**Ceramides and sphingoid bases in skeletal muscle of chow-fed IGF-1 receptor floxed control mice**

Skeletal muscle was taken from mice carrying loxP-flanked IGF-1 receptor alleles without Cre recombinase, so the receptor remains intact. These animals were fed standard chow and served as controls for mice lacking insulin and/or IGF-1 receptors specifically in muscle. A targeted panel of ceramide species and related sphingoid bases was measured.

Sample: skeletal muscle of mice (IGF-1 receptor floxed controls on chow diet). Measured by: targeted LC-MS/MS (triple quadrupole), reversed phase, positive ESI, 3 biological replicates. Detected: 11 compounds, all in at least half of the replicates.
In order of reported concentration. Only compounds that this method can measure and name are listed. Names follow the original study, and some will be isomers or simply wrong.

| Rank | Name | Seen in |
| --- | --- | --- |
| 1 | Cer 18:1;O2/18:0 | 3/3 |
| 2 | Cer with a 24:1 acyl chain | 3/3 |
| 3 | Cer 18:1;O2/16:0 | 3/3 |
| 4 | Cer 18:1;O2/24:0 | 3/3 |
| 5 | Cer 18:1;O2/22:0 | 3/3 |
| 6 | Cer 18:1;O2/20:0 | 3/3 |
| 7 | Cer 18:1;O2/18:1 | 3/3 |
| 8 | Sphingosine | 3/3 |
| 9 | Sphinganine | 2/3 |
| 10 | Cer 18:1;O2/14:0 | 3/3 |
| 11 | S1P | 3/3 |

Ceramide with an 18:0 acyl chain leads this panel, ahead of the 24:1 and 16:0 species. This fits the known activity of ceramide synthase 1, which makes C18 ceramides and is prominent in skeletal muscle. The free sphingoid bases sphingosine and sphinganine, and sphingosine-1-phosphate, are far less abundant than the main ceramides.